== Mus musculus Napepld – N-acyl-phosphatidylethanolamine-hydrolyzing phospholipase D ==

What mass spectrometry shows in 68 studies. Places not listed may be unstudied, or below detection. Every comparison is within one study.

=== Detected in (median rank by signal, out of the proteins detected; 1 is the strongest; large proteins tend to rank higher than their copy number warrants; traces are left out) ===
gonadal white adipocytes — rank 1200 of 7600 (1 study)
MIN6 cells — rank 2000 of 8300 (1 study)
circle of Willis — rank 1700 of 4000 (1 study)
ovary — rank 2100 of 5900 (1 study)
dentate gyrus — rank 2000 of 4700 (1 study)
corpus callosum — rank 2000 of 4500 (1 study)
lens fiber cells — rank 1600 of 2300 (1 study)
epididymal white adipose tissue — rank 2800 of 6700 (2 studies, 2300 to 3300)
subcutaneous adipose tissue — rank 3200 of 8700 (1 study)
visceral adipose tissue — rank 3000 of 6400 (2 studies, 2700 to 3400)
hippocampus — rank 3200 of 6500 (11 studies, middle half 2800 to 3800)
thalamus — rank 3800 of 8800 (1 study)
gonadal adipose tissue — rank 3300 of 6400 (1 study)
brown adipose tissue — rank 3100 of 5700 (4 studies, 1500 to 4200)
cerebral cortex — rank 3900 of 8600 (1 study)
Hepa 1-6 cells — rank 2800 of 4500 (1 study)
nucleus accumbens — rank 3200 of 5400 (1 study)
striatum — rank 3900 of 7800 (3 studies, 3700 to 5200)
hypothalamus — rank 3800 of 6700 (2 studies, 2800 to 4900)
prefrontal cortex — rank 3500 of 5500 (2 studies, 2800 to 4200)
adipose tissue — rank 3900 of 6500 (1 study)
subcutaneous white adipose tissue — rank 3800 of 6100 (3 studies, 2300 to 4500)
cerebellum — rank 4200 of 6900 (1 study)
brain — rank 4200 of 6900 (14 studies, middle half 3100 to 4600)
thoracic aorta — rank 4500 of 7900 (1 study)
cardiomyocytes — rank 3800 of 5500 (1 study)
cortex — rank 4200 of 6700 (1 study)
glomeruli — rank 5200 of 9700 (1 study)
pancreatic islets — rank 4900 of 8500 (2 studies, 4000 to 5700)
forebrain — rank 5200 of 7600 (1 study)

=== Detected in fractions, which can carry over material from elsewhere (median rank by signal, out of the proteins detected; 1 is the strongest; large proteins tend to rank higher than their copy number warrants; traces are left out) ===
brain, extracellular vesicles — rank 840 of 3700 (1 study)

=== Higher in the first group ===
brain of C57BL/6J mice | 4 weeks vs 1 week of age | quantified only in 4 weeks (n=9)
brown adipose tissue of mice | 12 weeks high-fat diet vs chow diet, in wild type | 1.9× (n=4)
NP-40 soluble fraction of left ventricles of 14-17 week old mice | Rbm20 P635L knock-in vs wild type | 1.5× (n=6)
NP-40 soluble fraction of left ventricles of 14-17 week old mice | Rbm20 R636Q knock-in vs wild type | 1.3× (n=6)
mouse embryonic fibroblast (MEF) cells | osmotic stress (sucrose 450 mosm/L, 24 h) vs control medium, both mock transfected | quantified only in mock osmotic (n=5)
mouse MH22a hepatoma cells | tirapazamine-resistant subline (kept in 5 µM tirapazamine) vs parental line | 1.4× (n=3)

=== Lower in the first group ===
EpCAM+ colonic epithelial cells sorted from distal colon of C57BL/6 mice | C. rodentium-attached vs non-attached cells, CRM12 infection at 6 dpi | 1.3× (n=3)
duodenum of adult MCPT5Cre x ST2f/f mast cell ST2 conditional knockout mice | Hpb infection (day 14) vs naive, in mast cell ST2 cKO mice | 25× (n=4)
epididymal visceral white adipose tissue of mice | 8 weeks high-fat diet vs 8 weeks regular chow | 2.5× (n=5)
epididymal visceral white adipose tissue of mice | 4 weeks high-fat diet then 4 weeks chow vs 8 weeks regular chow | 6.6× (n=5)
medium conditioned for 24 h by gonadal white adipose tissue adipocytes from high-fat-diet-fed mice | medium from Atg7 knockout adipocytes vs medium from wild type adipocytes, both on high-fat diet | 2.3× (n=4)

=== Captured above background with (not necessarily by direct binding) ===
biotin-phenol proximity-labeled streptavidin pull-downs from AAV-infected primary mouse cortical neurons | APEX2-CDK3 proximity labeling vs control AAV | quantified only in APEX2-CDK3 (n=3)

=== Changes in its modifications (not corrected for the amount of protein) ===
S27 phosphorylation (Q8BH82): mouse 3T3-L1 adipocytes differentiated in culture | chronic insulin vs untreated, both insulin-stimulated | 2.4× lower (n=4)
S27 phosphorylation (Q8BH82): mouse 3T3-L1 adipocytes differentiated in culture | TNF vs untreated, both unstimulated | 1.8× lower (n=4)